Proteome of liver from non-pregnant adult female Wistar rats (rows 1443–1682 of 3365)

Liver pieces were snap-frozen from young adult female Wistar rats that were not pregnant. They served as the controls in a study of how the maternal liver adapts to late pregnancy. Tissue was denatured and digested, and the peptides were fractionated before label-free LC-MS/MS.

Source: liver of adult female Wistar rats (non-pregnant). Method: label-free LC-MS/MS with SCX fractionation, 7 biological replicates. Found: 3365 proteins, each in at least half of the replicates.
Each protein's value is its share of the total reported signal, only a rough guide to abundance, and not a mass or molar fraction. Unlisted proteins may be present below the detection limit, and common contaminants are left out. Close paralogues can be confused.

Alpha-parvin (Parva): 33 ppm; Tubb6: 33 ppm; UDP-glucuronosyltransferase 1A5 (Ugt1a5): 33 ppm; Cytochrome P450, family 39, subfamily a, polypeptide 1 (Cyp39a1): 33 ppm; Coagulation factor IX (F9): 33 ppm; Tetratricopeptide repeat protein 38 (Ttc38): 33 ppm; Small nuclear ribonucleoprotein-associated protein N (Snrpn/Snrpb): 33 ppm; Mitochondrial Rho GTPase (Rhot1): 33 ppm; ATP-binding cassette sub-family F member 1 (Abcf1): 33 ppm; RNA helicase (Dhx15): 33 ppm; NADH dehydrogenase [ubiquinone] 1 beta subcomplex subunit 8, mitochondrial (Ndufb8): 33 ppm.
Splicing factor 3a, subunit 3 (Sf3a3): 33 ppm; Perilipin (Plin2): 33 ppm; small monomeric GTPase (Rab5b): 33 ppm; Small COPII coat GTPase SAR1B (Sar1b): 33 ppm; E3 ubiquitin-protein ligase UBR4 (Ubr4): 33 ppm; Immunity-related GTPase family M protein (Irgm): 33 ppm; Glutathione S-transferase A6 (Gsta6): 33 ppm; Lysosome-associated membrane glycoprotein 1 (Lamp1): 33 ppm; Thioredoxin domain-containing protein 12 (Txndc12): 33 ppm; Small nuclear ribonucleoprotein Sm D2 (Snrpd2): 33 ppm; ADP-ribosylation factor GTPase-activating protein 2 (Arfgap2): 33 ppm.
Transmembrane emp24 domain-containing protein 2 (Tmed2): 32 ppm; Mevalonate kinase (Mvk): 32 ppm; N(4)-(Beta-N-acetylglucosaminyl)-L-asparaginase (Aga): 32 ppm; Plexin B2 (Plxnb2): 32 ppm; Serine protease HTRA2, mitochondrial (Htra2): 32 ppm; Unconventional myosin-Ic (Myo1c): 32 ppm; Glutamine--fructose-6-phosphate aminotransferase [isomerizing] 1 (Gfpt1): 32 ppm; Pyrroline-5-carboxylate reductase 3 (Pycr3): 32 ppm; Serine/arginine-rich splicing factor 2 (Srsf2): 32 ppm; Afamin (Afm): 32 ppm; Arylamine N-acetyltransferase 1 (Nat1): 32 ppm.
Gasdermin D (Gsdmd): 32 ppm; Band 3 anion transport protein (Slc4a1): 32 ppm; Gamma-soluble NSF attachment protein (Napg): 32 ppm; DAZ-associated protein 1 (Dazap1): 32 ppm; Proteasome subunit beta type-6 (Psmb6): 31 ppm; Ig gamma-2A chain C region (Igg-2a): 31 ppm; Peroxisomal biogenesis factor 3 (Pex3): 31 ppm; Guanine nucleotide-binding protein G(I)/G(S)/G(T) subunit beta-1 (Gnb1): 31 ppm; Acidic leucine-rich nuclear phosphoprotein 32 family member B (Anp32b): 31 ppm; Acid ceramidase (Asah1): 31 ppm; Acetoacetyl-CoA synthetase (Aacs): 31 ppm.
RAN binding protein 1 (Ranbp1): 31 ppm; Drebrin-like protein (Dbnl): 31 ppm; Endoplasmic reticulum membrane protein complex subunit 7 (Emc7): 31 ppm; Carotenoid-cleaving dioxygenase, mitochondrial (Bco2): 31 ppm; Gmppb: 31 ppm; Serine hydrolase RBBP9 (Rbbp9): 31 ppm; Epidermal growth factor receptor kinase substrate 8-like protein 2 (Eps8l2): 31 ppm; Dnajc11: 30 ppm; Cfb: 30 ppm; Thioesterase superfamily member 7 (Them7): 30 ppm; Nucleoprotein TPR (Tpr): 30 ppm.
Endoglin (Eng): 30 ppm; Vitronectin (Vtn): 30 ppm; CDGSH iron sulfur domain 2 (Cisd2): 30 ppm; Importin subunit alpha (Kpna3): 30 ppm; Lymphocyte cytosolic protein 1 (Lcp1): 30 ppm; rRNA 2'-O-methyltransferase fibrillarin (Fbl): 30 ppm; Splicing factor 3B subunit 3 (Sf3b3): 30 ppm; Isochorismatase domain-containing protein 2 (Isoc2): 30 ppm; Parp9 protein (Parp9): 30 ppm; Scaffold attachment factor B1 (Safb): 30 ppm; N-acyl-aromatic-L-amino acid amidohydrolase (carboxylate-forming) (Acy3): 30 ppm.
Mitochondrial fission 1 protein (Fis1): 30 ppm; Eefsec: 30 ppm; Ras-related protein Rab-9A (Rab9a): 29 ppm; UDP-glucuronosyltransferase 2B15 (Ugt2b15): 29 ppm; Eukaryotic translation initiation factor 6 (Eif6): 29 ppm; SET binding factor 1 (Sbf1): 29 ppm; 28 kDa heat- and acid-stable phosphoprotein (Pdap1): 29 ppm; Phpt1: 29 ppm; Lysophosphatidylglycerol acyltransferase 1 (Lpgat1): 29 ppm; BUB3 mitotic checkpoint protein (Bub3): 29 ppm; EF-hand domain-containing protein D2 (Efhd2): 29 ppm.
Switching B-cell complex subunit SWAP70 (Swap70): 29 ppm; CCHC-type zinc finger nucleic acid binding protein (Cnbp): 29 ppm; Palmitoyl-protein thioesterase 1 (Ppt1): 29 ppm; N-acetylglucosamine-6-sulfatase (Gns): 29 ppm; Tight junction protein ZO-1 (Tjp1): 29 ppm; Glia maturation factor beta (Gmfb): 29 ppm; Junctional adhesion molecule A (F11r): 29 ppm; Tubulin-specific chaperone A (Tbca): 29 ppm; N-acetylglutamate synthase (Nags): 29 ppm; Aminopeptidase N (Anpep): 29 ppm; Oligosaccharyltransferase complex subunit OSTC (Ostc): 29 ppm.
Pdk1: 29 ppm; Cleavage and polyadenylation specificity factor subunit 5 (Nudt21): 28 ppm; Selenoprotein F (Selenof): 28 ppm; Transcription factor A, mitochondrial (Tfam): 28 ppm; Serine/threonine-protein phosphatase 2A activator (Ppp2r4): 28 ppm; Splicing factor 3b, subunit 2 (Sf3b2): 28 ppm; Mitogen-activated protein kinase 1 (Mapk1): 28 ppm; Protein transport protein Sec61 subunit alpha isoform 1 (Sec61a1): 28 ppm; Caspase-6 (Casp6): 28 ppm; Protein 4.1 (Epb41): 28 ppm; Ribose-phosphate pyrophosphokinase 1 (Prps1): 28 ppm.
Erlin-1 (Erlin1): 28 ppm; Tm7sf2: 28 ppm; Colgalt1: 28 ppm; Thiol methyltransferase 1A (Tmt1a): 28 ppm; Protein S100-A8 (S100a8): 28 ppm; AP-3 complex subunit beta (Ap3b1): 28 ppm; Growth factor receptor-bound protein 2 (Grb2): 28 ppm; Lambda-crystallin homolog (Cryl1): 28 ppm; Protein FAM98A (Fam98a): 28 ppm; Aly/REF export factor (Alyref): 28 ppm; COP9 signalosome complex subunit 5 (Cops5): 28 ppm.
Cytochrome P450 4V2 (Cyp4v2): 28 ppm; Deoxynucleoside triphosphate triphosphohydrolase SAMHD1 (Samhd1): 28 ppm; U5 small nuclear ribonucleoprotein 200 kDa helicase (Snrnp200): 28 ppm; DNA topoisomerase 1 (Top1): 28 ppm; Iron-sulfur clusters transporter ABCB7, mitochondrial (Abcb7): 28 ppm; Sideroflexin-3 (Sfxn3): 28 ppm; Prolyl endopeptidase (Prep): 27 ppm; Deoxyguanosine kinase (Dguok): 27 ppm; cAMP-dependent protein kinase catalytic subunit beta (Prkacb): 27 ppm; Ubiquitin carboxyl-terminal hydrolase 15 (Usp15): 27 ppm; Transmembrane 9 superfamily member 4 (Tm9sf4): 27 ppm.
NADH dehydrogenase [ubiquinone] 1 beta subcomplex subunit 11, mitochondrial (Ndufb11): 27 ppm; Peroxisomal biogenesis factor 19 (Pex19): 27 ppm; [Pyruvate dehydrogenase (acetyl-transferring)] kinase isozyme 2, mitochondrial (Pdk2): 27 ppm; RuvB-like 1 (Ruvbl1): 27 ppm; Integrin beta-3 (Itgb3): 27 ppm; Methylthioribose-1-phosphate isomerase (Mri1): 27 ppm; Lysosome membrane protein 2 (Scarb2): 27 ppm; Apoptotic chromatin condensation inducer in the nucleus (Acin1): 27 ppm; Ethanolamine-phosphate phospho-lyase (Etnppl): 27 ppm; MICOS complex subunit (Apoo): 27 ppm; Coactosin-like protein (Cotl1): 27 ppm.
Monoglyceride lipase (Mgll): 27 ppm; Complement factor I (Cfi): 27 ppm; High mobility group nucleosome-binding domain-containing protein 5 (Hmgn5): 27 ppm; Apolipoprotein A-II (Apoa2): 27 ppm; Eukaryotic translation initiation factor 4B (Eif4b): 27 ppm; Outer mitochondrial transmembrane helix translocase (Atad1): 27 ppm; Uroporphyrinogen decarboxylase (Urod): 27 ppm; UDP-glucuronosyltransferase (Ugt2b34): 27 ppm; Ras-related protein Rap-1A (Rap1a): 27 ppm; Sorting nexin-1 (Snx1): 27 ppm; LYR motif containing 4 (Lyrm4): 26 ppm.
Vacuolar protein sorting-associated protein 11 homolog (Vps11): 26 ppm; Leukocyte surface antigen CD47 (Cd47): 26 ppm; Secretory carrier-associated membrane protein (Scamp3): 26 ppm; Adenylosuccinate lyase (Adsl): 26 ppm; AMP deaminase 2 (Ampd2): 26 ppm; CDGSH iron sulfur domain 3 (Cisd3): 26 ppm; Cell cycle and apoptosis regulator 2 (Ccar2): 26 ppm; ADP-ribosylation factor-like protein 8B (Arl8b): 26 ppm; Signal peptidase complex subunit 3 (Spcs3): 26 ppm; Collagen type VI alpha 2 chain (Col6a2): 26 ppm; Acyl-coenzyme A diphosphatase NUDT19 (Nudt19): 26 ppm.
Small glutamine-rich tetratricopeptide repeat-containing protein alpha (Sgta): 26 ppm; Reticulon-3 (Rtn3): 26 ppm; Ferric-chelate reductase 1 (Frrs1): 26 ppm; Surfeit locus protein 1 (Surf1): 26 ppm; Ubiquitin carboxyl-terminal hydrolase (Usp9x): 26 ppm; Importin subunit alpha (Kpna6): 26 ppm; Oxysterol-binding protein (Osbp): 26 ppm; Kinectin 1 (Ktn1): 26 ppm; Cathepsin S (Ctss): 26 ppm; Ubiquitin recognition factor in ER-associated degradation protein 1 (Ufd1): 26 ppm; Dual specificity mitogen-activated protein kinase kinase 2 (Map2k2): 26 ppm.
Programmed cell death protein 6 (Pdcd6): 26 ppm; Glutathione S-transferase LANCL1 (Lancl1): 26 ppm; Serine/arginine-rich splicing factor 7 (Srsf7): 26 ppm; Phosphoinositide-3-kinase adaptor protein 1 (Pik3ap1): 26 ppm; 6-phosphofructo-2-kinase/fructose-2,6-bisphosphatase 1 (Pfkfb1): 26 ppm; Lysophospholipid acyltransferase 5 (Lpcat3): 26 ppm; Plasma protease C1 inhibitor (Serping1): 25 ppm; Cytosolic purine 5'-nucleotidase (Nt5c2): 25 ppm; ADP-ribosylation factor 4 (Arf4): 25 ppm; ATP-dependent 6-phosphofructokinase, liver type (Pfkl): 25 ppm; Transportin-1 (Tnpo1): 25 ppm.
Unconventional myosin-XVIIIa (Myo18a): 25 ppm; Coiled-coil domain-containing protein 141 (Ccdc141): 25 ppm; Aminopeptidase B (Rnpep): 25 ppm; Zinc finger BED-type containing 5 (Zbed5): 25 ppm; Microtubule-associated protein RP/EB family member 1 (Mapre1): 25 ppm; Mannose-1-phosphate guanylyltransferase regulatory subunit alpha (Gmppa): 25 ppm; Mannose-P-dolichol utilization defect 1 protein (Mpdu1): 25 ppm; Dynamin-1-like protein (Dnm1l): 25 ppm; Transmembrane p24 trafficking protein 4 (Tmed4): 25 ppm; NADH dehydrogenase [ubiquinone] 1 beta subcomplex subunit 3 (Ndufb3l1): 25 ppm; Clathrin light chain B (Cltb): 25 ppm.
Guanine nucleotide-exchange factor SEC12 (Preb): 25 ppm; Mitochondrial import receptor subunit TOM40 homolog (Tomm40): 25 ppm; Protein DEK (Dek): 25 ppm; Mycbp: 25 ppm; Transferrin receptor protein 2 (Tfr2): 25 ppm; Single-stranded DNA-binding protein, mitochondrial (Ssbp1): 25 ppm; RT1 class I histocompatibility antigen, AA alpha chain (P16391): 24 ppm; Cathepsin Z (Ctsz): 24 ppm; Complement component C9 (C9): 24 ppm; Required for meiotic nuclear division 1 homolog (Rmnd1): 24 ppm; Ubiquitin carboxyl-terminal hydrolase 7 (Usp7): 24 ppm.
Large ribosomal subunit protein bL12m (Mrpl12): 24 ppm; NHL repeat-containing protein 2 (Nhlrc2): 24 ppm; Guanine nucleotide-binding protein G(s) subunit alpha isoforms short (Gnas): 24 ppm; GTPase HRas (Hras): 24 ppm; Protein CutA (Cuta): 24 ppm; AP-2 complex subunit alpha (Ap2a1): 24 ppm; NADH:ubiquinone oxidoreductase subunit V3 (Ndufv3): 24 ppm; TAP binding protein (Tapbp): 24 ppm; Tmod3: 24 ppm; Membrane-associated progesterone receptor component 2 (Pgrmc2): 24 ppm; Ubiquitin-like-conjugating enzyme ATG3 (Atg3): 24 ppm.
Transcriptional activator protein Pur-alpha (Pura): 24 ppm; Heterogeneous nuclear ribonucleoprotein Q (Hnrnpr): 24 ppm; SR-related and CTD-associated factor 4 (Scaf4/Scaf8): 24 ppm; Ferroptosis suppressor protein 1 (Aifm2): 24 ppm; Interleukin enhancer-binding factor 3 (Ilf3): 24 ppm; Acyl-CoA thioesterase 13 (Acot13): 24 ppm; D-glutamate cyclase, mitochondrial (Dglucy): 24 ppm; Iron-sulfur cluster assembly 2 (Isca2): 24 ppm; Protein-L-isoaspartate(D-aspartate) O-methyltransferase (Pcmt1): 24 ppm; Acylglycerol kinase, mitochondrial (Agk): 24 ppm; Ras suppressor protein 1 (Rsu1): 23 ppm.
Ras-related protein Rab-10 (Rab10): 23 ppm; Protein SET (Set): 23 ppm; ATP-dependent Clp protease proteolytic subunit (Clpp): 23 ppm; Ubiquinone biosynthesis O-methyltransferase, mitochondrial (Coq3): 23 ppm; Tensin 1 (Tns1): 23 ppm; Signal recognition particle 14 kDa protein (Srp14): 23 ppm; Arhgdib: 23 ppm; Sec61b: 23 ppm; Superkiller complex protein 8 (Skic8): 23 ppm; NADH dehydrogenase [ubiquinone] 1 alpha subcomplex subunit 7 (Ndufa7): 23 ppm; Protein SGT1 homolog (Sugt1): 23 ppm.
Adapter molecule crk (Crk): 23 ppm; Tyrosine aminotransferase (Tat): 23 ppm; Ubiquitin carboxyl-terminal hydrolase (Usp47): 23 ppm; Poly(U)-binding-splicing factor PUF60 (Puf60): 23 ppm; Phosphoribosyl pyrophosphate synthase-associated protein 1 (Prpsap1): 23 ppm; Mannose-binding protein C (Mbl2): 23 ppm; Barrier-to-autointegration factor (Banf1): 23 ppm; Phosphoglucomutase 2 (Pgm2): 23 ppm; Metabolism of cobalamin associated B (Mmab): 23 ppm.